## PPP1R21 Protein phosphatase 1 regulatory subunit 21, Sus scrofa [A0A480EGQ0]

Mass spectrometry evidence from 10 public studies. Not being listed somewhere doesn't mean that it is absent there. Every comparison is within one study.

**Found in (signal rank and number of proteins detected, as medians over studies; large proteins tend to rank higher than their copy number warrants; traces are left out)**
- pancreas; #1300 of 6500 (2 studies, 710 to 2000)
- cerebral cortex; #1300 of 4600 (1 study)
- caudate nucleus; #1500 of 5100 (1 study)
- pituitary gland; #2100 of 6400 (1 study)
- artery; #1400 of 2100 (1 study)
- endometrium; #2200 of 5100 (1 study)
- anterior pituitary cells; #2600 of 6400 (1 study)
- lung; #3200 of 6100 (1 study)
- right ventricle; #3200 of 5000 (1 study)
- pancreatic ductal organoids; #4100 of 8300 (1 study)
- right atrium; #3500 of 5200 (1 study)